**CHLRE_16g673617v5 – Prokaryotic-type class I peptide chain release factors domain-containing protein in Chlamydomonas reinhardtii**

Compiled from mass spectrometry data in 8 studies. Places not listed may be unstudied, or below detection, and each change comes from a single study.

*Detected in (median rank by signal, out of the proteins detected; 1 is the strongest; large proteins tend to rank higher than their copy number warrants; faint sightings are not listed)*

cultured cells; no. 1800 of 3400 (7 studies, 1100 to 4600)

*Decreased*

very low CO2 (24 h) vs high CO2, in wild type, in Chlamydomonas reinhardtii CC-4349 cells grown photoautotrophically: 2.1x (n=6)
very low CO2 (24 h) vs high CO2, in CP12 deletion mutant, in Chlamydomonas reinhardtii CC-4349 cells grown photoautotrophically: 1.8x (n=6)

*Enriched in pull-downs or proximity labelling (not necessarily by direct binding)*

uL5c-HA pull-down vs untagged control, both after 180 min at 40 °C, in anti-HA pull-downs of plastid ribosomes (uL5c-HA) from Chlamydomonas reinhardtii CC-1690 cells vs anti-HA pull-downs from Chlamydomonas reinhardtii CC-1690 cells without HA-tagged protein: quantified only in L5-HA 180 min heat (n=3)